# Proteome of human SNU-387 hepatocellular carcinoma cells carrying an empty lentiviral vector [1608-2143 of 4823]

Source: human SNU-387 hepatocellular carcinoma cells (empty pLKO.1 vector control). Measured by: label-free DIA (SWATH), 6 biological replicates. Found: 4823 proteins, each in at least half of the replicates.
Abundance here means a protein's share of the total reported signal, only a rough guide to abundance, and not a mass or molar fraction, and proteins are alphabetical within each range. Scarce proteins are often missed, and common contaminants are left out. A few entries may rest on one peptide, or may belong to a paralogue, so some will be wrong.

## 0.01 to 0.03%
gene	name
AARS2	Alanine--tRNA ligase, mitochondrial
ABCC4	ATP-binding cassette sub-family C member 4
ABCD3	ATP-binding cassette sub-family D member 3
ACAA1	3-ketoacyl-CoA thiolase, peroxisomal
ADD1	Alpha-adducin
ADSS2	Adenylosuccinate synthetase isozyme 2
AFG2A	ATPase family gene 2 protein homolog A
AGFG1	Arf-GAP domain and FG repeat-containing protein 1
ALCAM	CD166 antigen
ALDH1B1	Aldehyde dehydrogenase X, mitochondrial
ALDH3A2	Aldehyde dehydrogenase family 3 member A2
AMFR	E3 ubiquitin-protein ligase AMFR
ANAPC7	Anaphase-promoting complex subunit 7
AP3D1	AP-3 complex subunit delta-1
APEH	Acylamino-acid-releasing enzyme
APEX1	DNA repair nuclease/redox regulator APEX1
APIP	Methylthioribulose-1-phosphate dehydratase
ARHGEF17	Rho guanine nucleotide exchange factor 17
ARL1	ADP-ribosylation factor-like protein 1
ARMC10	Armadillo repeat-containing protein 10
ARPC5L	Actin-related protein 2/3 complex subunit 5-like protein
ASF1B	Histone chaperone ASF1B
ATG4B	Cysteine protease ATG4B
ATP11A	Phospholipid-transporting ATPase IH
ATP5MK	ATP synthase F(0) complex subunit k, mitochondrial
ATP5PO	ATP synthase peripheral stalk subunit OSCP, mitochondrial
ATRX	Transcriptional regulator ATRX
AVL9	Late secretory pathway protein AVL9 homolog
BOP1	Ribosome biogenesis protein BOP1
CARS1	Cysteine--tRNA ligase, cytoplasmic
CCAR2	Cell cycle and apoptosis regulator protein 2
CD70	CD70 antigen
CDK11B	Cyclin-dependent kinase 11B
CDV3	Protein CDV3 homolog
CEBPB	CCAAT/enhancer-binding protein beta
CETN2	Centrin-2
CHMP5	Charged multivesicular body protein 5
CHORDC1	Cysteine and histidine-rich domain-containing protein 1
CISD2	CDGSH iron-sulfur domain-containing protein 2
CMTM6	CKLF-like MARVEL transmembrane domain-containing protein 6
CNBP	CCHC-type zinc finger nucleic acid binding protein
CNOT1	CCR4-NOT transcription complex subunit 1
COG4	Conserved oligomeric Golgi complex subunit 4
COG7	Conserved oligomeric Golgi complex subunit 7
COL1A2	Collagen alpha-2(I) chain
COL3A1	Collagen alpha-1(III) chain
COL6A1	Collagen alpha-1(VI) chain
COMT	Catechol O-methyltransferase
COPS6	COP9 signalosome complex subunit 6
COX4I1	Cytochrome c oxidase subunit 4 isoform 1, mitochondrial
CPOX	Oxygen-dependent coproporphyrinogen-III oxidase, mitochondrial
CPSF3	Cleavage and polyadenylation specificity factor subunit 3
CREB1	Cyclic AMP-responsive element-binding protein 1
CSNK2A1	Casein kinase II subunit alpha
CSTF1	Cleavage stimulation factor subunit 1
CTNND1	Catenin delta-1
CTPS1	CTP synthase 1
CTPS2	CTP synthase 2
CTSC	Dipeptidyl peptidase 1
CTTNBP2NL	CTTNBP2 N-terminal-like protein
CYRIB	CYFIP-related Rac1 interactor B
DAZAP1	DAZ-associated protein 1
DCTN5	Dynactin subunit 5
DDX18	ATP-dependent RNA helicase DDX18
DDX23	Probable ATP-dependent RNA helicase DDX23
DEK	Protein DEK
DHCR24	Delta(24)-sterol reductase
DKC1	H/ACA ribonucleoprotein complex subunit DKC1
DLAT	Dihydrolipoyllysine-residue acetyltransferase component of pyruvate dehydrogenase complex, mitochondrial
DNAJA3	DnaJ homolog subfamily A member 3, mitochondrial
DNAJB1	DnaJ homolog subfamily B member 1
DNAJC9	DnaJ homolog subfamily C member 9
DNM1L	Dynamin-1-like protein
DNPEP	Aspartyl aminopeptidase
ECI1	Enoyl-CoA delta isomerase 1, mitochondrial
EFL1	Elongation factor-like GTPase 1
EHD4	EH domain-containing protein 4
EIF1AX	Eukaryotic translation initiation factor 1A, X-chromosomal
EIF2B2	Translation initiation factor eIF2B subunit beta
EIF3I	Eukaryotic translation initiation factor 3 subunit I
EIF3M	Eukaryotic translation initiation factor 3 subunit M
EIF4A2	Eukaryotic initiation factor 4A-II
ELMO2	Engulfment and cell motility protein 2
ELOC	Elongin-C
EMC1	ER membrane protein complex subunit 1
ENOPH1	Enolase-phosphatase E1
EPHA2	Ephrin type-A receptor 2
ERGIC1	Endoplasmic reticulum-Golgi intermediate compartment protein 1
ERO1A	ERO1-like protein alpha
EXOC6B	Exocyst complex component 6B
EXOSC5	Exosome complex component RRP46
EXOSC6	Exosome complex component MTR3
EXOSC8	Exosome complex component RRP43
FABP5	Fatty acid-binding protein 5
FAF2	FAS-associated factor 2
FARSB	Phenylalanine--tRNA ligase beta subunit
FBXO7	F-box only protein 7
FEN1	Flap endonuclease 1
FHL3	Four and a half LIM domains protein 3
FKBP3	Peptidyl-prolyl cis-trans isomerase FKBP3
FKBP8	Peptidyl-prolyl cis-trans isomerase FKBP8
FLII	Protein flightless-1 homolog
FMNL2	Formin-like protein 2
FN3KRP	Ketosamine-3-kinase
FNTA	Protein farnesyltransferase/geranylgeranyltransferase type-1 subunit alpha
FUBP3	Far upstream element-binding protein 3
FUCA1	Tissue alpha-L-fucosidase
GAS6	Growth arrest-specific protein 6
GBA1	Lysosomal acid glucosylceramidase
GGH	Gamma-glutamyl hydrolase
GLO1	Lactoylglutathione lyase
GLS	Glutaminase kidney isoform, mitochondrial
GMPPB	Mannose-1-phosphate guanylyltransferase catalytic subunit beta
GNAI1	Guanine nucleotide-binding protein G(i) subunit alpha-1
GNPDA1	Glucosamine-6-phosphate deaminase 1
GON4L	GON-4-like protein
GOPC	Golgi-associated PDZ and coiled-coil motif-containing protein
GORASP2	Golgi reassembly-stacking protein 2
GPAA1	GPI-anchor transamidase component GPAA1
GPX8	Probable glutathione peroxidase 8
GRPEL1	GrpE protein homolog 1, mitochondrial
GUF1	Translation factor GUF1, mitochondrial
H1-10	Histone H1.10
HADHB	Trifunctional enzyme subunit beta, mitochondrial
HAPLN4/HAPLN3	Hyaluronan and proteoglycan link protein 4
HAT1	Histone acetyltransferase type B catalytic subunit
HECTD1	E3 ubiquitin-protein ligase HECTD1
HECTD3	E3 ubiquitin-protein ligase HECTD3
HEXA	Beta-hexosaminidase subunit alpha
HINT1	Adenosine 5'-monophosphoramidase HINT1
HK1	Hexokinase-1
HMGA1	High mobility group protein HMG-I/HMG-Y
HMGCS1	Hydroxymethylglutaryl-CoA synthase, cytoplasmic
HNMT	Histamine N-methyltransferase
HNRNPH2	Heterogeneous nuclear ribonucleoprotein H2
HNRNPLL	Heterogeneous nuclear ribonucleoprotein L-like
IDE	Insulin-degrading enzyme
IDH3A	Isocitrate dehydrogenase [NAD] subunit alpha, mitochondrial
IFI16	Gamma-interferon-inducible protein 16
IMPDH1	Inosine-5'-monophosphate dehydrogenase 1
INTS14	Integrator complex subunit 14
INTS6	Integrator complex subunit 6
IQGAP3	Ras GTPase-activating-like protein IQGAP3
ITGAV	Integrin alpha-V
ITGB5	Integrin beta-5
ITPR3	Inositol 1,4,5-trisphosphate-gated calcium channel ITPR3
IVD	Isovaleryl-CoA dehydrogenase, mitochondrial
JUP	Junction plakoglobin
KIF1C/KIF1B	Kinesin-like protein KIF1C
KIFC1	Kinesin-like protein KIFC1
KLC1	Kinesin light chain 1
LACTB	Serine beta-lactamase-like protein LACTB, mitochondrial
LAMB1	Laminin subunit beta-1
LDLR	Low-density lipoprotein receptor
LIMCH1	LIM and calponin homology domains-containing protein 1
LMF2	Lipase maturation factor 2
LRP5	Low-density lipoprotein receptor-related protein 5
LRWD1	Leucine-rich repeat and WD repeat-containing protein 1
LTN1	E3 ubiquitin-protein ligase listerin
LYPLA1	Acyl-protein thioesterase 1
MAD1L1	Mitotic spindle assembly checkpoint protein MAD1
MET	Hepatocyte growth factor receptor
METAP1	Methionine aminopeptidase 1
MGST3	Glutathione S-transferase 3, mitochondrial
MLEC	Malectin
MLF2	Myeloid leukemia factor 2
MRPS22	Small ribosomal subunit protein mS22
MSH2	DNA mismatch repair protein Msh2
MTA2	Metastasis-associated protein MTA2
MTCL1	Microtubule cross-linking factor 1
MTCL2	Microtubule cross-linking factor 2
MTDH	Protein LYRIC
MTMR6	Phosphatidylinositol-3,5-bisphosphate 3-phosphatase MTMR6
MYO18A	Unconventional myosin-XVIIIa
NAA15	N-alpha-acetyltransferase 15, NatA auxiliary subunit
NCBP2	Nuclear cap-binding protein subunit 2
NCLN	BOS complex subunit NCLN
NCOA5	Nuclear receptor coactivator 5
NCOR1	Nuclear receptor corepressor 1
NCOR2	Nuclear receptor corepressor 2
NDUFA13	NADH dehydrogenase [ubiquinone] 1 alpha subcomplex subunit 13
NDUFS5	NADH dehydrogenase [ubiquinone] iron-sulfur protein 5
NECTIN3	Nectin-3
NELFE	Negative elongation factor E
NIBAN1	Protein Niban 1
NIPSNAP1	Protein NipSnap homolog 1
NIPSNAP3A	Protein NipSnap homolog 3A
NLN	Neurolysin, mitochondrial
NMD3	60S ribosomal export protein NMD3
NMT2	Glycylpeptide N-tetradecanoyltransferase 2
NNMT	Nicotinamide N-methyltransferase
NOP2	28S rRNA (cytosine(4447)-C(5))-methyltransferase
NPTN	Neuroplastin
NSF	Vesicle-fusing ATPase
NT5DC1	5'-nucleotidase domain-containing protein 1
NUDCD3	NudC domain-containing protein 3
NUMB	Protein numb homolog
NUP155	Nuclear pore complex protein Nup155
NUP188	Nucleoporin NUP188
OGA	Protein O-GlcNAcase
OPLAH	5-oxoprolinase
OTUB1	Ubiquitin thioesterase OTUB1
PAK1/PAK2	Serine/threonine-protein kinase PAK 1
PALS2	Protein PALS2
PAM16	Mitochondrial import inner membrane translocase subunit TIM16
PAXX	Protein PAXX
PCIF1	mRNA (2'-O-methyladenosine-N(6)-)-methyltransferase
PCK2	Phosphoenolpyruvate carboxykinase [GTP], mitochondrial
PCNP	PEST proteolytic signal-containing nuclear protein
PDK1	[Pyruvate dehydrogenase (acetyl-transferring)] kinase isozyme 1, mitochondrial
PFAS	Phosphoribosylformylglycinamidine synthase
PFDN2	Prefoldin subunit 2
PGM2L1	Glucose 1,6-bisphosphate synthase
PICALM	Phosphatidylinositol-binding clathrin assembly protein
PIGK	GPI-anchor transamidase
PIN1	Peptidyl-prolyl cis-trans isomerase NIMA-interacting 1
PLCB3	1-phosphatidylinositol 4,5-bisphosphate phosphodiesterase beta-3
PMM2	Phosphomannomutase 2
PNN	Pinin
POFUT1	GDP-fucose protein O-fucosyltransferase 1
POGLUT2	Protein O-glucosyltransferase 2
POGZ	Pogo transposable element with ZNF domain
POLDIP3	Polymerase delta-interacting protein 3
PPM1B/PPM1A	Protein phosphatase 1B
PPP1R7	Protein phosphatase 1 regulatory subunit 7
PPP2R2A/PPP2R2C	Serine/threonine-protein phosphatase 2A 55 kDa regulatory subunit B alpha isoform
PPP2R5C	Serine/threonine-protein phosphatase 2A 56 kDa regulatory subunit gamma isoform
PPP3CA	Protein phosphatase 3 catalytic subunit alpha
PPP4R1	Serine/threonine-protein phosphatase 4 regulatory subunit 1
PPP6C	Serine/threonine-protein phosphatase 6 catalytic subunit
PPP6R3	Serine/threonine-protein phosphatase 6 regulatory subunit 3
PRKCA	Protein kinase C alpha type
PSMB9	Proteasome subunit beta type-9
PSMD5	26S proteasome non-ATPase regulatory subunit 5
PTGES2	Prostaglandin E synthase 2
PTK2	Focal adhesion kinase 1
PTMS	Parathymosin
PTPN1	Tyrosine-protein phosphatase non-receptor type 1
PYCR2	Pyrroline-5-carboxylate reductase 2
RAB14	Ras-related protein Rab-14
RAB18	Ras-related protein Rab-18
RAB6D/RAB6C	Ras-related protein Rab-6D
RAD50	DNA repair protein RAD50
RAE1	mRNA export factor RAE1
RALA	Ras-related protein Ral-A
RASA3	Ras GTPase-activating protein 3
RBM10	RNA-binding protein 10
RBSN	Rabenosyn-5
RCC1	Regulator of chromosome condensation
REXO1L1P	Putative exonuclease GOR
RFC5	Replication factor C subunit 5
RHBDD1	Rhomboid-related protein 4
RNF20	E3 ubiquitin-protein ligase BRE1A
RNPS1	RNA-binding protein with serine-rich domain 1
ROCK2	Rho-associated protein kinase 2
RPA2	Replication protein A 32 kDa subunit
RPL10A	Large ribosomal subunit protein uL1
RPL28	Large ribosomal subunit protein eL28
RPL35A	Large ribosomal subunit protein eL33
RPL37A	Large ribosomal subunit protein eL43
RPRD1B	Regulation of nuclear pre-mRNA domain-containing protein 1B
RPS10	Small ribosomal subunit protein eS10
RPS5	Small ribosomal subunit protein uS7
RTCB	RNA-splicing ligase RtcB homolog
RTF2	Replication termination factor 2
S100A11	Protein S100-A11
SAFB	Scaffold attachment factor B1
SARNP	SAP domain-containing ribonucleoprotein
SART1	U4/U6.U5 tri-snRNP-associated protein 1
SCD	Stearoyl-CoA desaturase
SCFD1	Sec1 family domain-containing protein 1
SDC4	Syndecan-4
SEC24A	Protein transport protein Sec24A
SEC62	Translocation protein SEC62
SEH1L	Nucleoporin SEH1
SEPTIN6/SEPTIN11	Septin-6
SERPINB8	Serpin B8
SETD3	Actin-histidine N-methyltransferase
SF1	Splicing factor 1
SF3A3	Splicing factor 3A subunit 3
SFN/YWHAG/YWHAZ/…	14-3-3 protein sigma
SFT2D2	Vesicle transport protein SFT2B
SGSH	N-sulphoglucosamine sulphohydrolase
SIL1	Nucleotide exchange factor SIL1
SLC25A4/SLC25A6	ADP/ATP translocase 1
SLC2A10	Solute carrier family 2, facilitated glucose transporter member 10
SLK	STE20-like serine/threonine-protein kinase
SNAP29	Synaptosomal-associated protein 29
SNRNP70	U1 small nuclear ribonucleoprotein 70 kDa
SNRPA	U1 small nuclear ribonucleoprotein A
SNRPB2/SNRPA	U2 small nuclear ribonucleoprotein B''
SNTB2	Beta-2-syntrophin
SNX12	Sorting nexin-12
SNX5	Sorting nexin-5
SNX9	Sorting nexin-9
SPARC	SPARC
SPCS1	Signal peptidase complex subunit 1
SPCS2	Signal peptidase complex subunit 2
SPTBN2/SPTBN1	Spectrin beta chain, non-erythrocytic 2
SRP68	Signal recognition particle subunit SRP68
SRPRA	Signal recognition particle receptor subunit alpha
SRSF10	Serine/arginine-rich splicing factor 10
SRSF6	Serine/arginine-rich splicing factor 6
SSRP1	FACT complex subunit SSRP1
STAM	Signal transducing adapter molecule 1
STAT2	Signal transducer and activator of transcription 2
STK39	STE20/SPS1-related proline-alanine-rich protein kinase
STT3A	Dolichyl-diphosphooligosaccharide--protein glycosyltransferase subunit STT3A
SUCLA2	Succinate--CoA ligase [ADP-forming] subunit beta, mitochondrial
SUGP1	SURP and G-patch domain-containing protein 1
SUPT6H	Transcription elongation factor SPT6
SWAP70	Switch-associated protein 70
SYNM	Synemin
TAOK1	Serine/threonine-protein kinase TAO1
TAPBP	Tapasin
TAPBPL	Tapasin-related protein
TARBP2	RISC-loading complex subunit TARBP2
TARDBP	TAR DNA-binding protein 43
TBC1D5	TBC1 domain family member 5
TBCC	Tubulin-specific chaperone C
TIA1/TIAL1	Cytotoxic granule associated RNA binding protein TIA1
TIMP3	Metalloproteinase inhibitor 3
TJAP1	Tight junction-associated protein 1
TLE3	Transducin-like enhancer protein 3
TM9SF2	Transmembrane 9 superfamily member 2
TM9SF4	Transmembrane 9 superfamily member 4
TMED2	Transmembrane emp24 domain-containing protein 2
TMEM106B	Transmembrane protein 106B
TMEM14C	Transmembrane protein 14C
TMEM263	Transmembrane protein 263
TMEM33	Transmembrane protein 33
TMX1	Thioredoxin-related transmembrane protein 1
TNS3	Tensin-3
TOM1	Target of Myb1 membrane trafficking protein
TOX2	TOX high mobility group box family member 2
TRAPPC5	Trafficking protein particle complex subunit 5
TRIM16	Tripartite motif-containing protein 16
TRIOBP	TRIO and F-actin-binding protein
TSC22D2	TSC22 domain family protein 2
TSG101	Tumor susceptibility gene 101 protein
UBAP2	Ubiquitin-associated protein 2
UBAP2L	Ubiquitin-associated protein 2-like
UFD1	Ubiquitin recognition factor in ER-associated degradation protein 1
UFL1	E3 UFM1-protein ligase 1
USO1	General vesicular transport factor p115
USP10	Ubiquitin carboxyl-terminal hydrolase 10
USP7	Ubiquitin carboxyl-terminal hydrolase 7
UTP14A	U3 small nucleolar RNA-associated protein 14 homolog A
VAPB/VAPA	Vesicle-associated membrane protein-associated protein B/C
VASN	Vasorin
VASP	Vasodilator-stimulated phosphoprotein
VCAN	Versican core protein
VMA21	Vacuolar ATPase assembly integral membrane protein VMA21
VPS26A	Vacuolar protein sorting-associated protein 26A
VPS28	Vacuolar protein sorting-associated protein 28 homolog
WNK1	Serine/threonine-protein kinase WNK1
XPO7	Exportin-7
XRN2	5'-3' exoribonuclease 2
YKT6	Synaptobrevin homolog YKT6
YY1	Transcriptional repressor protein YY1
ZNF638	Zinc finger protein 638

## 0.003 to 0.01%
gene	protein
AAR2	Protein AAR2 homolog
ABCF2	ATP-binding cassette sub-family F member 2
ABHD14B	Putative protein-lysine deacylase ABHD14B
ACADS	Short-chain specific acyl-CoA dehydrogenase, mitochondrial
ACSF2	Medium-chain acyl-CoA ligase ACSF2, mitochondrial
ADGRE5	Adhesion G protein-coupled receptor E5
ADNP	Activity-dependent neuroprotector homeobox protein
AKR7A2	Aflatoxin B1 aldehyde reductase member 2
ANLN	Anillin
AP3B1	AP-3 complex subunit beta-1
APRT	Adenine phosphoribosyltransferase
ARF5	ADP-ribosylation factor 5
ARHGAP1	Rho GTPase-activating protein 1
ARHGAP17	Rho GTPase-activating protein 17
ARHGEF2	Rho guanine nucleotide exchange factor 2
ARIH1	E3 ubiquitin-protein ligase ARIH1
ARMC6	Armadillo repeat-containing protein 6
ARPC1A	Actin-related protein 2/3 complex subunit 1A
ATP5IF1	ATPase inhibitor, mitochondrial
ATP5MC2	ATP synthase F(0) complex subunit C2, mitochondrial
ATP5PD	ATP synthase peripheral stalk subunit d, mitochondrial
AUH	Methylglutaconyl-CoA hydratase, mitochondrial
BAX	Apoptosis regulator BAX
BCAP29	B-cell receptor-associated protein 29
BOLA2	BolA-like protein 2
BZW1	eIF5-mimic protein 2
C11orf68	UPF0696 protein C11orf68
CADM1	Cell adhesion molecule 1
CCND1	G1/S-specific cyclin-D1
CCS	Copper chaperone for superoxide dismutase
CD2BP2	CD2 antigen cytoplasmic tail-binding protein 2
CD82	CD82 antigen
CDC42EP4	Cdc42 effector protein 4
CEP131	Centrosomal protein of 131 kDa
CES1	Liver carboxylesterase 1
CHMP4B	Charged multivesicular body protein 4b
CHP1	Calcineurin B homologous protein 1
CNN1/CNN3	Calponin-1
COG1	Conserved oligomeric Golgi complex subunit 1
COPS8	COP9 signalosome complex subunit 8
CRK	Adapter molecule crk
CTH	Cystathionine gamma-lyase
CTNNA2/CTNNA1	Catenin alpha-2
CUL1	Cullin-1
CYGB	Cytoglobin
DAG1	Dystroglycan 1
DCUN1D1	DCN1-like protein 1
DDX41	Probable ATP-dependent RNA helicase DDX41
DHFR	Dihydrofolate reductase
DNTTIP2	Deoxynucleotidyltransferase terminal-interacting protein 2
DOCK9	Dedicator of cytokinesis protein 9
ECE1	Endothelin-converting enzyme 1
EGLN1	Egl nine homolog 1
EIF4E2	Eukaryotic translation initiation factor 4E type 2
EMC7	Endoplasmic reticulum membrane protein complex subunit 7
ERCC5	DNA excision repair protein ERCC-5
EXOC8	Exocyst complex component 8
FAM120A	Constitutive coactivator of PPAR-gamma-like protein 1
FBXO22	F-box only protein 22
FECH	Ferrochelatase, mitochondrial
FKBP10	Peptidyl-prolyl cis-trans isomerase FKBP10
GET3	ATPase GET3
GJA10	Gap junction alpha-10 protein
GOLGA1	Golgin subfamily A member 1
GPC4	Glypican-4
GTF3C1	General transcription factor 3C polypeptide 1
HEBP2	Heme-binding protein 2
HSPG2	Basement membrane-specific heparan sulfate proteoglycan core protein
IFI35	Interferon-induced 35 kDa protein
IMP3	U3 small nucleolar ribonucleoprotein protein IMP3
INF2	Inverted formin-2
KDM1A	Lysine-specific histone demethylase 1A
KLHL4	Kelch-like protein 4
KPNA1	Importin subunit alpha-5
KPNA3/KPNA4	Importin subunit alpha-4
KPNA6/KPNA1	Importin subunit alpha-7
LAMC1	Laminin subunit gamma-1
LAMTOR1	Ragulator complex protein LAMTOR1
LANCL1	Glutathione S-transferase LANCL1
LETM1	Mitochondrial proton/calcium exchanger protein
LGALS8	Galectin-8
MAGOH/MAGOHB	Protein mago nashi homolog
MAN2B1	Lysosomal alpha-mannosidase
MAP2K1	Dual specificity mitogen-activated protein kinase kinase 1
MBOAT7	Membrane-bound acylglycerophosphatidylinositol O-acyltransferase MBOAT7
MICAL2	[F-actin]-monooxygenase MICAL2
MOGS	Mannosyl-oligosaccharide glucosidase
MOXD1	DBH-like monooxygenase protein 1
MRPL43	Large ribosomal subunit protein mL43
MRPL46	Large ribosomal subunit protein mL46
MSH6	DNA mismatch repair protein Msh6
MYADM	Myeloid-associated differentiation marker
MYO1B	Unconventional myosin-Ib
NAA35	N-alpha-acetyltransferase 35, NatC auxiliary subunit
NAA50	N-alpha-acetyltransferase 50
NAV1	Neuron navigator 1
NECAP2	Adaptin ear-binding coat-associated protein 2
NELFA	Negative elongation factor A
NHP2	H/ACA ribonucleoprotein complex subunit 2
NUP107	Nuclear pore complex protein Nup107
NUP210	Nuclear pore membrane glycoprotein 210
NUP43	Nucleoporin Nup43
NXN	Nucleoredoxin
OGDH	2-oxoglutarate dehydrogenase complex component E1
OGT	UDP-N-acetylglucosamine--peptide N-acetylglucosaminyltransferase 110 kDa subunit
OXSR1	Serine/threonine-protein kinase OSR1
PACSIN3	Protein kinase C and casein kinase substrate in neurons protein 3
PARP14	Protein mono-ADP-ribosyltransferase PARP14
PBDC1	Protein PBDC1
PDCD10	Programmed cell death protein 10
PDE5A	cGMP-specific 3',5'-cyclic phosphodiesterase
PDGFC	Platelet-derived growth factor C
PDHX	Pyruvate dehydrogenase protein X component, mitochondrial
PIGT	GPI-anchor transamidase component PIGT
PIKFYVE	1-phosphatidylinositol 3-phosphate 5-kinase
PLBD2	Putative phospholipase B-like 2
PLOD3	Multifunctional procollagen lysine hydroxylase and glycosyltransferase LH3
PMPCB	Mitochondrial-processing peptidase subunit beta
PNO1	RNA-binding protein PNO1
PNPO	Pyridoxine-5'-phosphate oxidase
POFUT2	GDP-fucose protein O-fucosyltransferase 2
PON2	Serum paraoxonase/arylesterase 2
PPAT	Amidophosphoribosyltransferase
PPIL3	Peptidyl-prolyl cis-trans isomerase-like 3
PPIP5K2	Inositol hexakisphosphate and diphosphoinositol-pentakisphosphate kinase 2
PPP1R12A	Protein phosphatase 1 regulatory subunit 12A
PPP4R2	Serine/threonine-protein phosphatase 4 regulatory subunit 2
PPT1	Palmitoyl-protein thioesterase 1
PSMF1	Proteasome inhibitor PI31 subunit
PTRH2	Peptidyl-tRNA hydrolase 2, mitochondrial
QKI	KH domain-containing RNA-binding protein QKI
RAB34	Ras-related protein Rab-34
RAB8A	Ras-related protein Rab-8A
RAD21	Double-strand-break repair protein rad21 homolog
RAD23A/RAD23B	UV excision repair protein RAD23 homolog A
RBM8A	RNA-binding protein 8A
REEP5	Receptor expression-enhancing protein 5
RELA	Transcription factor p65
RHOA	Transforming protein RhoA
RNMT	mRNA cap guanine-N(7) methyltransferase
ROR1	Inactive tyrosine-protein kinase transmembrane receptor ROR1
RPLP2	Large ribosomal subunit protein P2
RPS11	Small ribosomal subunit protein uS17
RPS27L	Ribosomal protein eS27-like
SEL1L	Protein sel-1 homolog 1
SF3B1	Splicing factor 3B subunit 1
SIPA1	Signal-induced proliferation-associated protein 1
SMARCC2	SWI/SNF complex subunit SMARCC2
SMARCD2	SWI/SNF-related matrix-associated actin-dependent regulator of chromatin subfamily D member 2
SMN1	Survival motor neuron protein
SNRPB	Small nuclear ribonucleoprotein-associated proteins B and B'
SNX18	Sorting nexin-18
SRRT	Serrate RNA effector molecule homolog
STX12	Syntaxin-12
SUN2	SUN domain-containing protein 2
TBC1D2	TBC1 domain family member 2A
TBCB	Tubulin-folding cofactor B
THRAP3	Thyroid hormone receptor-associated protein 3
TMED4	Transmembrane emp24 domain-containing protein 4
TMED7	Transmembrane emp24 domain-containing protein 7
TMOD2	Tropomodulin-2
TMT1A	Thiol S-methyltransferase TMT1A
TMTC3	Protein O-mannosyl-transferase TMTC3
TNPO3	Transportin-3
TOM1L1	TOM1-like protein 1
TRA2A	Transformer-2 protein homolog alpha
TWSG1	Twisted gastrulation protein homolog 1
TXNL1	Thioredoxin-like protein 1
UHRF1	E3 ubiquitin-protein ligase UHRF1
USP17L3/USP17L5/USP17L15/…	Ubiquitin carboxyl-terminal hydrolase 17-like protein 3
VPS33B	Vacuolar protein sorting-associated protein 33B
VPS52	Vacuolar protein sorting-associated protein 52 homolog
WBP11	WW domain-binding protein 11
YAP1	Transcriptional coactivator YAP1
ZNF598	E3 ubiquitin-protein ligase ZNF598